ABCG7 (ABC transporter G family member 7) in Arabidopsis thaliana

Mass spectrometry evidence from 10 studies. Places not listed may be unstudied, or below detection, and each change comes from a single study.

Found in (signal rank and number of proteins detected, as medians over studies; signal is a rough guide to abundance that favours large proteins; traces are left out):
seedling — rank 2900 of 5100 (2 studies, 2400 to 3400)
shoot — rank 3100 of 5200 (2 studies, 2300 to 3900)
whole plant — rank 4300 of 7500 (2 studies, 2700 to 5900)

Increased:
snap33-1 mutant vs wild type, in 12-day-old Arabidopsis thaliana seedlings: 3.1x (n=3)
light-grown vs dark-grown, in Arabidopsis thaliana cell suspension cultures: 1.8x (n=4)

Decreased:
phosphate vs phosphate-starved, in Arabidopsis thaliana suspension cell cultures: quantified only in starved (n=4)
var1-1 mutant vs wild type, under cold stress at 12 °C, in whole Arabidopsis thaliana plants: 1.8x (n=3)
nitrogen starvation vs control with nitrogen, in atg5 knockout, in Arabidopsis thaliana plants: 2.5x (n=4)